Title: PA2329 (Probable ATP-binding component of ABC transporter), Pseudomonas aeruginosa [Q9I1E9]

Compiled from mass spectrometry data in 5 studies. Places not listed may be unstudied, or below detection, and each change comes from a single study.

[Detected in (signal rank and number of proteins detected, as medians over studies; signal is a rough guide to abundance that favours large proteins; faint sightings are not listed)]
cultured cells	#1600 of 3800 (5 studies, 940 to 2500)

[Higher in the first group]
Pseudomonas aeruginosa PAO1 cells | 10 µM D3 vs DMSO | 1.7× (n=4)

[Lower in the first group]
Pseudomonas aeruginosa cultured in LB medium to early stationary phase | oxaborole-resistant mutant 5 vs wild type | 2× (n=4)
Pseudomonas aeruginosa cultured in LB medium to early stationary phase | oxaborole-resistant mutant 7 vs wild type | 2× (n=4)
Pseudomonas aeruginosa cultured in LB medium to early stationary phase | oxaborole-resistant mutant 10 vs wild type | 2.4× (n=4)
Pseudomonas aeruginosa cultured in LB medium to early stationary phase | oxaborole-resistant mutant 11 vs wild type | 3.7× (n=4)